# TCDM_01574, Nucleoporin in Trypanosoma cruzi

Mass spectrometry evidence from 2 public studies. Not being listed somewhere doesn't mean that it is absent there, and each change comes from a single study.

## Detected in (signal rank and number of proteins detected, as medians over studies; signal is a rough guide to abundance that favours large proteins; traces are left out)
  cultured cells (Trypanosoma cruzi with Rattus norvegicus); no. 230 of 3100 (1 study)
  cultured cells; no. 690 of 3400 (2 studies, 470 to 920)

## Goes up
  metacyclic trypomastigotes vs epimastigotes — Trypanosoma cruzi Sylvio X10 metacyclic trypomastigotes purified from culture vs Trypanosoma cruzi Sylvio X10 epimastigotes from axenic culture — 1.6x (n=4)
  amastigotes vs epimastigotes — Trypanosoma cruzi Sylvio X10 amastigotes purified from infected H9-C2 cardiomyocyte cultures vs Trypanosoma cruzi Sylvio X10 epimastigotes from axenic culture — 1.9x (n=4)